## OsJ_29704 Uncharacterized protein, Oryza sativa

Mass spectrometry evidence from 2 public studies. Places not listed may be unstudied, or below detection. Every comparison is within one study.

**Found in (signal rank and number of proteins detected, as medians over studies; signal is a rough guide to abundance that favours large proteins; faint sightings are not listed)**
seed  rank 2400 of 6000 (1 study)
leaf  rank 3200 of 7700 (2 studies, 1800 to 4600)

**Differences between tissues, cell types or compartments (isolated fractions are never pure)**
seed vs leaf — Oryza sativa — 2.3× higher (n=3)